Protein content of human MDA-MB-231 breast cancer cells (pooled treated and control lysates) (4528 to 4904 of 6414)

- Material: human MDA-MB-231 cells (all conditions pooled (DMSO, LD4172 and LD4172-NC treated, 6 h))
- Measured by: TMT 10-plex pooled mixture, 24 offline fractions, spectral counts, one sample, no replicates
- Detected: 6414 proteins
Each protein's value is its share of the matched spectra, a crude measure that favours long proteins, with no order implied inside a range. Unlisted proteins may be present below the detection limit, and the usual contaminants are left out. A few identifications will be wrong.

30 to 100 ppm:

| Gene name | Description |
| --- | --- |
| ABTB1 | Ankyrin repeat and BTB/POZ domain-containing protein 1 |
| ACD | Adrenocortical dysplasia protein homolog |
| ADIRF | Adipogenesis regulatory factor |
| AGPAT1 | 1-acyl-sn-glycerol-3-phosphate acyltransferase alpha |
| AGTRAP | Type-1 angiotensin II receptor-associated protein |
| ALG2 | Alpha-1,3/1,6-mannosyltransferase ALG2 |
| AMFR | E3 ubiquitin-protein ligase AMFR |
| AP1S2 | AP-1 complex subunit sigma-2 |
| AP2S1 | AP-2 complex subunit sigma |
| AP5Z1 | AP-5 complex subunit zeta-1 |
| APOL2 | Apolipoprotein L2 |
| ARF5 | ADP-ribosylation factor 5 |
| ARHGEF26 | Rho guanine nucleotide exchange factor 26 |
| ARNT2 | Aryl hydrocarbon receptor nuclear translocator 2 |
| ASCC1 | Activating signal cointegrator 1 complex subunit 1 |
| ASH2L | Set1/Ash2 histone methyltransferase complex subunit ASH2 |
| ATP13A3 | Polyamine-transporting ATPase 13A3 |
| ATP1A3 | Sodium/potassium-transporting ATPase subunit alpha-3 |
| ATP5F1E | ATP synthase F(1) complex subunit epsilon, mitochondrial |
| ATP6AP1 | V-type proton ATPase subunit S1 |
| ATXN1 | Ataxin-1 |
| AURKB | Aurora kinase B |
| B4GALT7 | Beta-1,4-galactosyltransferase 7 |
| B4GAT1 | Beta-1,4-glucuronyltransferase 1 |
| BAG4 | BAG family molecular chaperone regulator 4 |
| BAG5 | BAG family molecular chaperone regulator 5 |
| BAHD1 | Bromo adjacent homology domain-containing 1 protein |
| BAP1 | Ubiquitin carboxyl-terminal hydrolase BAP1 |
| BARGIN | Bargin |
| BBS2 | BBSome complex member BBS2 |
| BBX | HMG box transcription factor BBX |
| BCL10 | B-cell lymphoma/leukemia 10 |
| BCL2L1 | Bcl-2-like protein 1 |
| BDH1 | D-beta-hydroxybutyrate dehydrogenase, mitochondrial |
| BEND3 | BEN domain-containing protein 3 |
| BET1L | BET1-like protein |
| BID | BH3-interacting domain death agonist |
| BRIX1 | Ribosome biogenesis protein BRX1 homolog |
| BST2 | Bone marrow stromal antigen 2 |
| C11orf98 | Uncharacterized protein C11orf98 |
| CA9 | Carbonic anhydrase 9 |
| CAMK1D | Calcium/calmodulin-dependent protein kinase type 1D |
| CAMKK2 | Calcium/calmodulin-dependent protein kinase kinase 2 |
| CAMLG | Guided entry of tail-anchored proteins factor CAMLG |
| CAPZA2 | F-actin-capping protein subunit alpha-2 |
| CARD19 | Caspase recruitment domain-containing protein 19 |
| CARHSP1 | Calcium-regulated heat-stable protein 1 |
| CASP1 | Caspase-1 |
| CCDC85C | Coiled-coil domain-containing protein 85C |
| CCDC97 | Coiled-coil domain-containing protein 97 |
| CCNDBP1 | Cyclin-D1-binding protein 1 |
| CCZ1B | Vacuolar fusion protein CCZ1 homolog B |
| CD274 | Programmed cell death 1 ligand 1 |
| CDA | Cytidine deaminase |
| CDC42 | Cell division control protein 42 homolog |
| CDCA8 | Borealin |
| CDK6 | Cyclin-dependent kinase 6 |
| CENPB | Major centromere autoantigen B |
| CEP57 | Centrosomal protein of 57 kDa |
| CFAP298 | Cilia- and flagella-associated protein 298 |
| CGN | Cingulin |
| CHLSN | Protein cholesin |
| CKS1B | Cyclin-dependent kinases regulatory subunit 1 |
| CLK3 | Dual specificity protein kinase CLK3 |
| CLP1 | Polyribonucleotide 5'-hydroxyl-kinase Clp1 |
| CLPTM1L | Lipid scramblase CLPTM1L |
| CMBL | Carboxymethylenebutenolidase homolog |
| CMC2 | COX assembly mitochondrial protein 2 homolog |
| CNOT2 | CCR4-NOT transcription complex subunit 2 |
| CNPY3 | Protein canopy homolog 3 |
| COG2 | Conserved oligomeric Golgi complex subunit 2 |
| COL2A1 | Collagen alpha-1(II) chain |
| COL8A1 | Collagen alpha-1(VIII) chain |
| COMT | Catechol O-methyltransferase |
| COQ8A | Atypical kinase COQ8A, mitochondrial |
| COX6C | Cytochrome c oxidase subunit 6C |
| COX7C | Cytochrome c oxidase subunit 7C, mitochondrial |
| CPEB4 | Cytoplasmic polyadenylation element-binding protein 4 |
| CRYL1 | Lambda-crystallin homolog |
| CTBP1 | C-terminal-binding protein 1 |
| CUSTOS | Protein CUSTOS |
| CYBC1 | Cytochrome b-245 chaperone 1 |
| CYCS | Cytochrome c |
| DAB2 | Disabled homolog 2 |
| DAD1 | Dolichyl-diphosphooligosaccharide--protein glycosyltransferase subunit DAD1 |
| DBR1 | Lariat debranching enzyme |
| DCUN1D1 | DCN1-like protein 1 |
| DCXR | L-xylulose reductase |
| DDA1 | DET1- and DDB1-associated protein 1 |
| DDX28 | Probable ATP-dependent RNA helicase DDX28 |
| DDX59 | Probable ATP-dependent RNA helicase DDX59 |
| DHCR24 | Delta(24)-sterol reductase |
| DHTKD1 | 2-oxoadipate dehydrogenase complex component E1 |
| DKK1 | Dickkopf-related protein 1 |
| DMXL1 | DmX-like protein 1 |
| DNAJC25 | DnaJ homolog subfamily C member 25 |
| DVL3 | Segment polarity protein dishevelled homolog DVL-3 |
| DYNLRB1 | Dynein light chain roadblock-type 1 |
| EARS2 | Nondiscriminating glutamyl-tRNA synthetase EARS2, mitochondrial |
| ECT2 | Protein ECT2 |
| EFHD1 | EF-hand domain-containing protein D1 |
| EPB41 | Protein 4.1 |
| EPC2 | Enhancer of polycomb homolog 2 |
| ESCO1 | N-acetyltransferase ESCO1 |
| ESCO2 | N-acetyltransferase ESCO2 |
| EXD2 | Exonuclease 3'-5' domain-containing protein 2 |
| EXOSC4 | Exosome complex component RRP41 |
| EXTL3 | Exostosin-like 3 |
| F10 | Coagulation factor X |
| FAHD1 | Oxaloacetate tautomerase FAHD1, mitochondrial |
| FAM118B | Protein FAM118B |
| FAM177A1 | Protein FAM177A1 |
| FAM20B | Glycosaminoglycan xylosylkinase |
| FAM83G | Protein FAM83G |
| FARP2 | FERM, ARHGEF and pleckstrin domain-containing protein 2 |
| FEM1B | Protein fem-1 homolog B |
| FHIP1A | FHF complex subunit HOOK-interacting protein 1A |
| FHIP1B | FHF complex subunit HOOK-interacting protein 1B |
| FIGNL1 | Fidgetin-like protein 1 |
| FN3K | Fructosamine-3-kinase |
| FOXP4 | Forkhead box protein P4 |
| FRMD5 | FERM domain-containing protein 5 |
| GANC | Neutral alpha-glucosidase C |
| GAS2L1 | GAS2-like protein 1 |
| GAS2L3 | GAS2-like protein 3 |
| GATB | Glutamyl-tRNA(Gln) amidotransferase subunit B, mitochondrial |
| GLCE | D-glucuronyl C5-epimerase |
| GLUL | Glutamine synthetase |
| GNB1L | Guanine nucleotide-binding protein subunit beta-like protein 1 |
| GPN1 | GPN-loop GTPase 1 |
| GPRIN1 | G protein-regulated inducer of neurite outgrowth 1 |
| GYG1 | Glycogenin-1 |
| H2BC26 | Histone H2B type 3-B |
| HACL1 | 2-hydroxyacyl-CoA lyase 1 |
| HAUS1 | HAUS augmin-like complex subunit 1 |
| HAUS8 | HAUS augmin-like complex subunit 8 |
| HERC6 | Probable E3 ubiquitin-protein ligase HERC6 |
| HEXIM2 | Protein HEXIM2 |
| HIF1AN | Hypoxia-inducible factor 1-alpha inhibitor |
| HIVEP3 | Transcription factor HIVEP3 |
| HLA-DRB1 | HLA class II histocompatibility antigen, DRB1 beta chain |
| HMBS | Porphobilinogen deaminase |
| HPS3 | BLOC-2 complex member HPS3 |
| IFRD2 | Interferon-related developmental regulator 2 |
| IFT56 | Intraflagellar transport protein 56 |
| INPP1 | Inositol polyphosphate 1-phosphatase |
| INTS14 | Integrator complex subunit 14 |
| IRAK4 | Interleukin-1 receptor-associated kinase 4 |
| IREB2 | Iron-responsive element-binding protein 2 |
| IRF2BPL | Probable E3 ubiquitin-protein ligase IRF2BPL |
| ITGB1BP1 | Integrin beta-1-binding protein 1 |
| ITPR1 | Inositol 1,4,5-trisphosphate-gated calcium channel ITPR1 |
| JUND | Transcription factor JunD |
| KAZN | Kazrin |
| KDM3A | Lysine-specific demethylase 3A |
| KDSR | 3-ketodihydrosphingosine reductase |
| KHDRBS3 | KH domain-containing, RNA-binding, signal transduction-associated protein 3 |
| KIAA2013 | Uncharacterized protein KIAA2013 |
| KIFAP3 | Kinesin-associated protein 3 |
| LIMS2 | LIM and senescent cell antigen-like-containing domain protein 2 |
| LLGL2 | LLGL scribble cell polarity complex component 2 |
| LONP2 | Lon protease homolog 2, peroxisomal |
| LPIN3 | Phosphatidate phosphatase LPIN3 |
| LRR1 | Leucine-rich repeat protein 1 |
| LRRC20 | Leucine-rich repeat-containing protein 20 |
| LRRC8E | Volume-regulated anion channel subunit LRRC8E |
| LYRM4 | LYR motif-containing protein 4 |
| MAEA | E3 ubiquitin-protein transferase MAEA |
| MAP2K1 | Dual specificity mitogen-activated protein kinase kinase 1 |
| MAP4K3 | Mitogen-activated protein kinase kinase kinase kinase 3 |
| MAPK1 | Mitogen-activated protein kinase 1 |
| MAPK13 | Mitogen-activated protein kinase 13 |
| MAPK9 | Mitogen-activated protein kinase 9 |
| MAPKBP1 | Mitogen-activated protein kinase-binding protein 1 |
| MAX | Protein max |
| MBOAT2 | Membrane-bound glycerophospholipid O-acyltransferase 2 |
| MBOAT7 | Membrane-bound acylglycerophosphatidylinositol O-acyltransferase MBOAT7 |
| MDK | Midkine |
| MDP1 | Magnesium-dependent phosphatase 1 |
| MEAK7 | MTOR-associated protein MEAK7 |
| MED14 | Mediator of RNA polymerase II transcription subunit 14 |
| METAP1 | Methionine aminopeptidase 1 |
| METTL14 | N(6)-adenosine-methyltransferase non-catalytic subunit METTL14 |
| MFSD4B | Sodium-dependent glucose transporter 1 |
| MIB2 | E3 ubiquitin-protein ligase MIB2 |
| MNAT1 | CDK-activating kinase assembly factor MAT1 |
| MOB1B/MOB1A | MOB kinase activator 1B |
| MOCS3 | Adenylyltransferase and sulfurtransferase MOCS3 |
| MPHOSPH6 | M-phase phosphoprotein 6 |
| MPP1 | 55 kDa erythrocyte membrane protein |
| MPZL1 | Myelin protein zero-like protein 1 |
| MRPL16 | Large ribosomal subunit protein uL16m |
| MRPL21 | Large ribosomal subunit protein bL21m |
| MRPL23 | Large ribosomal subunit protein uL23m |
| MRPL46 | Large ribosomal subunit protein mL46 |
| MRPS18B | Small ribosomal subunit protein mS40 |
| MT2A | Metallothionein-2 |
| MTHFS | 5-formyltetrahydrofolate cyclo-ligase |
| MTMR6 | Phosphatidylinositol-3,5-bisphosphate 3-phosphatase MTMR6 |
| MTMR9 | Myotubularin-related protein 9 |
| MTUS1 | Microtubule-associated tumor suppressor 1 |
| MUL1 | Mitochondrial ubiquitin ligase activator of NFKB 1 |
| MYO5C | Unconventional myosin-Vc |
| MYO9A | Unconventional myosin-IXa |
| NARS2 | Asparaginyl-tRNA synthetase |
| NDRG3 | Protein NDRG3 |
| NDUFS7 | NADH dehydrogenase [ubiquinone] iron-sulfur protein 7, mitochondrial |
| NDUFS8 | NADH dehydrogenase [ubiquinone] iron-sulfur protein 8, mitochondrial |
| NDUFV3 | NADH dehydrogenase [ubiquinone] flavoprotein 3, mitochondrial |
| NECAP2 | Adaptin ear-binding coat-associated protein 2 |
| NEDD9 | Enhancer of filamentation 1 |
| NHP2 | H/ACA ribonucleoprotein complex subunit 2 |
| NLRP1 | NACHT, LRR and PYD domains-containing protein 1 |
| NPHP3 | Nephrocystin-3 |
| NRAS | GTPase NRas |
| NSD1 | Histone-lysine N-methyltransferase, H3 lysine-36 specific |
| NSMCE2 | E3 SUMO-protein ligase NSE2 |
| NSMCE4A | Non-structural maintenance of chromosomes element 4 homolog A |
| NUCKS1 | Nuclear ubiquitous casein and cyclin-dependent kinase substrate 1 |
| ORC4 | Origin recognition complex subunit 4 |
| OTUD5 | OTU domain-containing protein 5 |
| OXA1L | Mitochondrial inner membrane protein OXA1L |
| P3H2 | Prolyl 3-hydroxylase 2 |
| PAAF1 | Proteasomal ATPase-associated factor 1 |
| PABPC1L | Polyadenylate-binding protein 1-like |
| PARP2 | Poly [ADP-ribose] polymerase 2 |
| PARS2 | Probable proline--tRNA ligase, mitochondrial |
| PCNX3 | Pecanex-like protein 3 |
| PDXK | Pyridoxal kinase |
| PEBP1 | Phosphatidylethanolamine-binding protein 1 |
| PFDN1 | Prefoldin subunit 1 |
| PI4K2B | Phosphatidylinositol 4-kinase type 2-beta |
| PLEKHO2 | Pleckstrin homology domain-containing family O member 2 |
| PNMA2 | Paraneoplastic antigen Ma2 |
| POGLUT1 | Protein O-glucosyltransferase 1 |
| POLR2C | DNA-directed RNA polymerase II subunit RPB3 |
| POSTN | Periostin |
| PQBP1 | Polyglutamine-binding protein 1 |
| PRMT7 | Protein arginine N-methyltransferase 7 |
| PRPF38A | Pre-mRNA-splicing factor 38A |
| PRSS23 | Serine protease 23 |
| PSMF1 | Proteasome inhibitor PI31 subunit |
| PTGR1 | Prostaglandin reductase 1 |
| PUM2 | Pumilio homolog 2 |
| PXDC1 | PX domain-containing protein 1 |
| QRICH1 | Transcriptional regulator QRICH1 |
| RAB20 | Ras-related protein Rab-20 |
| RAB27A | Ras-related protein Rab-27A |
| RAB27B | Ras-related protein Rab-27B |
| RAB32 | Ras-related protein Rab-32 |
| RAB4A | Ras-related protein Rab-4A |
| RAB4B | Ras-related protein Rab-4B |
| RABAC1 | Prenylated Rab acceptor protein 1 |
| RABEPK | Rab9 effector protein with kelch motifs |
| RAD54L2 | Helicase ARIP4 |
| RANBP6 | Ran-binding protein 6 |
| RASSF1 | Ras association domain-containing protein 1 |
| RBM26 | RNA-binding protein 26 |
| RCSD1 | CapZ-interacting protein |
| REEP6 | Receptor expression-enhancing protein 6 |
| REL | Proto-oncogene c-Rel |
| RFT1 | Man(5)GlcNAc(2)-PP-dolichol translocation protein RFT1 |
| RHBDF1 | Inactive rhomboid protein 1 |
| RHOBTB3 | Rho-related BTB domain-containing protein 3 |
| RIN2 | Ras and Rab interactor 2 |
| RLF | Zinc finger protein Rlf |
| RMDN1 | Regulator of microtubule dynamics protein 1 |
| RMI1 | RecQ-mediated genome instability protein 1 |
| RMI2 | RecQ-mediated genome instability protein 2 |
| RMND5A | E3 ubiquitin-protein transferase RMND5A |
| RP2 | Protein XRP2 |
| RPS24 | Small ribosomal subunit protein eS24 |
| RPS6KA1 | Ribosomal protein S6 kinase alpha-1 |
| RRAGC | Ras-related GTP-binding protein C |
| RREB1 | Ras-responsive element-binding protein 1 |
| RUFY3 | Protein RUFY3 |
| RUNX2 | Runt-related transcription factor 2 |
| S100A13 | Protein S100-A13 |
| SAPCD2 | Suppressor APC domain-containing protein 2 |
| SCRN3 | Secernin-3 |
| SDC4 | Syndecan-4 |
| SEC61B | Protein transport protein Sec61 subunit beta |
| SEMA4C | Semaphorin-4C |
| SERF2 | Small EDRK-rich factor 2 |
| SGSM3 | Small G protein signaling modulator 3 |
| SH3BP5 | SH3 domain-binding protein 5 |
| SHKBP1 | SH3KBP1-binding protein 1 |
| SHQ1 | Protein SHQ1 homolog |
| SIAE | Sialate O-acetylesterase |
| SIGLEC1 | Sialoadhesin |
| SIKE1 | Suppressor of IKBKE 1 |
| SKA3 | Spindle and kinetochore-associated protein 3 |
| SLC25A1 | Tricarboxylate transport protein, mitochondrial |
| SLC39A7 | Zinc transporter SLC39A7 |
| SLC41A1 | Solute carrier family 41 member 1 |
| SMARCAL1 | SWI/SNF-related matrix-associated actin-dependent regulator of chromatin subfamily A-like protein 1 |
| SMARCD1 | SWI/SNF-related matrix-associated actin-dependent regulator of chromatin subfamily D member 1 |
| SMG5 | Nonsense-mediated mRNA decay factor SMG5 |
| SMG7 | Nonsense-mediated mRNA decay factor SMG7 |
| SMYD3 | Histone-lysine N-methyltransferase SMYD3 |
| SMYD4 | Protein-lysine N-methyltransferase SMYD4 |
| SNAPC4 | snRNA-activating protein complex subunit 4 |
| SNAPIN | SNARE-associated protein Snapin |
| SNRPD3 | Small nuclear ribonucleoprotein Sm D3 |
| SPATA20 | Spermatogenesis-associated protein 20 |
| SPINDOC | Spindlin interactor and repressor of chromatin-binding protein |
| SPRYD4 | SPRY domain-containing protein 4 |
| STK3 | Serine/threonine-protein kinase 3 |
| STX3 | Syntaxin-3 |
| SUMO1 | Small ubiquitin-related modifier 1 |
| SYDE1 | Rho GTPase-activating protein SYDE1 |
| SYTL2 | Synaptotagmin-like protein 2 |
| SYTL4 | Synaptotagmin-like protein 4 |
| TACSTD2 | Tumor-associated calcium signal transducer 2 |
| TAF9 | Transcription initiation factor TFIID subunit 9 |
| TAPBP | Tapasin |
| TARBP2 | RISC-loading complex subunit TARBP2 |
| TBC1D22B | TBC1 domain family member 22B |
| TBC1D24 | TBC1 domain family member 24 |
| TBC1D9 | TBC1 domain family member 9 |
| TBL1X | F-box-like/WD repeat-containing protein TBL1X |
| TBP | TATA-box-binding protein |
| TFF2 | Trefoil factor 2 |
| TFPI | Tissue factor pathway inhibitor |
| THBD | Thrombomodulin |
| TIMELESS | Protein timeless homolog |
| TIMM10 | Mitochondrial import inner membrane translocase subunit Tim10 |
| TIMM8A | Mitochondrial import inner membrane translocase subunit Tim8 A |
| TMCC3 | Transmembrane and coiled-coil domain protein 3 |
| TMEM131 | Transmembrane protein 131 |
| TMEM179B | Transmembrane protein 179B |
| TMEM214 | Transmembrane protein 214 |
| TMEM263 | Transmembrane protein 263 |
| TNFSF10 | Tumor necrosis factor ligand superfamily member 10 |
| TNPO2 | Transportin-2 |
| TNRC18 | Trinucleotide repeat-containing gene 18 protein |
| TOMM20 | Mitochondrial import receptor subunit TOM20 homolog |
| TOX4 | TOX high mobility group box family member 4 |
| TP53I3 | Quinone oxidoreductase PIG3 |
| TRAM2 | Translocating chain-associated membrane protein 2 |
| TRAPPC1 | Trafficking protein particle complex subunit 1 |
| TRAPPC5 | Trafficking protein particle complex subunit 5 |
| TRIM27 | Zinc finger protein RFP |
| TRIM4 | E3 ubiquitin-protein ligase TRIM4 |
| TRIM44 | Tripartite motif-containing protein 44 |
| TRMT61A | tRNA (adenine(58)-N(1))-methyltransferase catalytic subunit TRMT61A |
| TRPC4AP | Short transient receptor potential channel 4-associated protein |
| TSC22D1 | TSC22 domain family protein 1 |
| TSEN54 | tRNA-splicing endonuclease subunit Sen54 |
| TTC21B | Tetratricopeptide repeat protein 21B |
| TUBB6 | Tubulin beta-6 chain |
| TUBGCP5 | Gamma-tubulin complex component 5 |
| TYSND1 | Peroxisomal leader peptide-processing protease |
| UBE2G2 | Ubiquitin-conjugating enzyme E2 G2 |
| UBE2L3 | Ubiquitin-conjugating enzyme E2 L3 |
| UBR3 | E3 ubiquitin-protein ligase UBR3 |
| UNC119B | Protein unc-119 homolog B |
| UQCRB | Cytochrome b-c1 complex subunit 7 |
| VEZF1 | Vascular endothelial zinc finger 1 |
| VEZT | Vezatin |
| VPS37B | Vacuolar protein sorting-associated protein 37B |
| VPS8 | Vacuolar protein sorting-associated protein 8 homolog |
| VRK2 | Serine/threonine-protein kinase VRK2 |
| VTA1 | Vacuolar protein sorting-associated protein VTA1 homolog |
| WASH3P/WASH2P | Putative WAS protein family homolog 3 |
| WDCP | WD repeat and coiled-coil-containing protein |
| WDR5 | WD repeat-containing protein 5 |
| WNK3 | Serine/threonine-protein kinase WNK3 |
| YIPF3 | Protein YIPF3 |
| YJU2 | Splicing factor YJU2 |
| ZCCHC17 | Zinc finger CCHC domain-containing protein 17 |
| ZFAND2B | AN1-type zinc finger protein 2B |
| ZFYVE19 | Abscission/NoCut checkpoint regulator |
| ZNF22 | Zinc finger protein 22 |
| ZNF280C | Zinc finger protein 280C |
| ZNF830 | Zinc finger protein 830 |
| ZNRD2 | Protein ZNRD2 |